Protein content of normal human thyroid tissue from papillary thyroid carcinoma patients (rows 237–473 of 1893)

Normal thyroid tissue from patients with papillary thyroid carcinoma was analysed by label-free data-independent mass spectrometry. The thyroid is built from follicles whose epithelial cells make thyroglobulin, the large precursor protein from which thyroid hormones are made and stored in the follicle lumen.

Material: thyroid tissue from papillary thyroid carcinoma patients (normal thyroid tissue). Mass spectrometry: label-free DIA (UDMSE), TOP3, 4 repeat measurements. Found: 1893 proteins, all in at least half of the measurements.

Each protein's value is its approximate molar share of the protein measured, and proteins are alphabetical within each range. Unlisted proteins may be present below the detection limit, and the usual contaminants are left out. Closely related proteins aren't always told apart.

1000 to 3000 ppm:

- ADH1B
- DIAPH1
- EEF2
- ERO1A
- HECTD4
- HERC2
- KRT7
- LAMB1
- NUTF2
- S100A8
- YWHAB

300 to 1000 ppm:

- A1BG
- ABHD14B
- ACAT1
- ACO2
- ACTN1
- ACTN3
- ADH5
- AHCY
- AHSG
- AK1
- AKR1B1
- ALDH2
- ALDH3A2
- ALDH9A1
- AMBP
- ANK2
- APEX1
- APOA4
- APOB
- APRT
- ARHGDIB
- ASAH1
- ASPN
- ATIC
- ATP5F1C
- ATP5MG
- ATP5PD
- ATP5PO
- BAHCC1
- BANF1
- BCAM
- C4A
- C4B
- CAP1
- CAPG
- CAPNS1
- CAVIN1
- CBR1
- CENPF
- CFH
- CHD8
- CIRBP
- CLTC
- COL1A1
- CORO1A
- COX4I1
- COX5A
- COX6B1
- CP
- CPVL
- CRABP1
- CRIP2
- CRK
- CRYAB
- CRYZ
- CTSG
- CYCS
- DBI
- DDT
- DDX39B
- DLD
- DNAH6
- DNAJC13
- DPYSL2
- DSTN
- ECH1
- ECI1
- EEF1B2
- EFEMP1
- EHD2
- EHD4
- EIF5A
- ENO2
- ERP29
- EZR
- FN1
- FREM2
- FTH1
- FTL
- FUS
- GDI2
- GLOD4
- GLUD1
- GNB1
- GNB2
- GOT2
- GPR179
- GSTK1
- GSTM3
- GSTO1
- H1-10
- HADHA
- HADHB
- HBG1
- HEBP1
- HMGB2
- HNRNPC
- HNRNPD
- HNRNPH1
- HNRNPH3
- HNRNPL
- HNRNPM
- HNRNPR
- HP1BP3
- HRG
- HSD17B10
- HSP90AA1
- HSP90AB1
- HSPA9
- HSPD1
- HSPE1
- IDH1
- IFT172
- IGHV3-23
- IGKV3-20
- IGLV3-9
- ILK
- IQGAP1
- ITIH2
- KCTD12
- KIF14
- KNG1
- LAMA4
- LCP1
- LHPP
- LMNB2
- LRPPRC
- LYZ
- MACROH2A1
- MSN
- MTPN
- MYH13
- MYH7
- MYH9
- MYL9
- NDUFA4
- NEB
- NID1
- NME1
- NME2
- NONO
- NPC2
- ORM2
- Immunoglobulin alpha-2 heavy chain (P0DOX2)
- Immunoglobulin lambda-1 light chain (P0DOX8)
- P4HB
- PCBP1
- PCBP2
- PGD
- PHB1
- PHB2
- PLG
- PRPSAP2
- PSMA2
- PSME2
- PTBP1
- PTGES3
- RAB1A
- RAB1B
- RACK1
- RBMX
- RNH1
- RPL10
- RPL10A
- RPL11
- RPL12
- RPL13
- RPL17
- RPL18
- RPL22
- RPL27
- RPL3
- RPL30
- RPL5
- RPL6
- RPL7
- RPLP0
- RPLP1
- RPS11
- RPS13
- RPS14
- RPS18
- RPS2
- RPS24
- RPS3
- RPS4X
- RPS6
- RYR2
- S100A13
- S100A4
- S100A9
- SEPTIN2
- SERPINA3
- SERPINB1
- SERPINB6
- SET
- SFPQ
- SH3BGRL3
- SND1
- SOD2
- SPTA1
- SPTAN1
- STXBP2
- SYNCRIP
- TGM2
- TLN1
- TUFM
- TXN
- TXNL1
- UGP2
- UQCRC1
- UQCRC2
- VAT1
- VCP
- VDAC1
- VDAC2
- VDAC3
- VPS13C
- WARS1
- WDR1
- WDR87
- WFDC2
- XRCC5
- XRCC6
- YWHAG
- YWHAQ